## GlcCer 18:1;O2/16:1

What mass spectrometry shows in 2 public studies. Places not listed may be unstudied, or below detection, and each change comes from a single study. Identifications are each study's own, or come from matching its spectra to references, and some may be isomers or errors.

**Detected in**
* blood plasma (Canis lupus familiaris): 1 study

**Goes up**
* adipose tissue of wild-caught male Mozambique tilapia from Loskop Dam | pansteatitis vs healthy, in males | 45-fold (n=9)
* blood plasma of fasted adult Beagle dogs in the prednisolone study | prednisolone (3 days) vs before treatment | 1.7-fold (n=8)